## mycbp2 – E3 ubiquitin-protein ligase MYCBP2, Danio rerio

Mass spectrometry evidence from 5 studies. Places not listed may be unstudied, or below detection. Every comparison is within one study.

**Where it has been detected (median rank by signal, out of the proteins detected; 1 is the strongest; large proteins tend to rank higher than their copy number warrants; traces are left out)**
  embryo  no. 910 of 7700 (1 study)
  larval trunk  no. 1300 of 5700 (1 study)
  sperm  no. 1400 of 4700 (1 study)
  PAC2 cells  no. 4000 of 6400 (1 study)
  atrium  no. 3700 of 5300 (1 study)